## Danio rerio csnk2a2b Casein kinase 2, alpha prime polypeptide b

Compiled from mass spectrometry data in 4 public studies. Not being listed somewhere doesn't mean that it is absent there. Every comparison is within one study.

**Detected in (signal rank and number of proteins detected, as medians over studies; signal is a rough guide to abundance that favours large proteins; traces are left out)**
eye  no. 1800 of 2700 (1 study)
embryo  no. 3500 of 7700 (1 study)
larva  no. 3400 of 6000 (1 study)
larval trunk  no. 3500 of 5700 (1 study)

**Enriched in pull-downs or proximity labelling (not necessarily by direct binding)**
AHA-labeled (4 mM, 48 h) vs unlabeled control, in BONCAT (DBCO-agarose click) pull-downs from whole zebrafish larvae: quantified only in AHA 48 h (n=3)